# Arabidopsis thaliana GSTU14, Glutathione S-transferase U14

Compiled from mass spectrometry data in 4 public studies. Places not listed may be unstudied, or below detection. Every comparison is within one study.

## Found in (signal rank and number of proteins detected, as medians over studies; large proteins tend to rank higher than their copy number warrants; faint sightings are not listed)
root; rank 3100 of 7600 (3 studies, 2900 to 3600)

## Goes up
Arabidopsis thaliana Col-0 plants; nitrogen starvation vs control with nitrogen: 3.7× (n=4)
Arabidopsis thaliana plants; nitrogen starvation vs control with nitrogen, in atg5 knockout: 2.7× (n=4)
Arabidopsis thaliana plants; nitrogen starvation vs control with nitrogen, in atg7 knockout: 3.7× (n=4)
Arabidopsis thaliana plants; nitrogen starvation vs control with nitrogen, in atg8 nine-gene mutant: 2.9× (n=4)